== Penicillin-binding protein 1B (mrcB) in Acinetobacter baumannii ==

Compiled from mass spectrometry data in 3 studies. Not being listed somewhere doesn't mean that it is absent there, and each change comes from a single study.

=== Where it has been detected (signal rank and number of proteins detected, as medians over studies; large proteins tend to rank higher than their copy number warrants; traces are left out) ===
  cultured cells  #540 of 2000 (2 studies, 510 to 580)

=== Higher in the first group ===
  surA skp degP triple knockout vs wild type — whole-cell lysates of Acinetobacter baumannii AB5075 grown in LB — 1.8-fold (n=3)
  surA skp degP triple knockout vs wild type — membrane fractions of Acinetobacter baumannii AB5075 grown in LB — 2.3-fold (n=3)
  lyophilized vs flash-frozen cell pellets before bead-beating — cultured Acinetobacter baumannii multi-drug resistant environmental strain AB472 cells grown in LB broth — 2-fold (n=5)